Title: PSMC6 AAA+ ATPase domain-containing protein, Felis catus

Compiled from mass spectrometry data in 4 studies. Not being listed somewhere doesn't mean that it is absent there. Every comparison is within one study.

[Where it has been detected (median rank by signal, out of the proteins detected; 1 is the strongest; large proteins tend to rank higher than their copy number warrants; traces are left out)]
  oocytes — #500 of 3200 (1 study)
  brain — #370 of 1300 (1 study)
  renal cortex — #580 of 2600 (1 study)
  renal medulla — #700 of 2400 (1 study)
  connective tissue — #760 of 1800 (1 study)
  skeletal muscle — #810 of 2100 (1 study)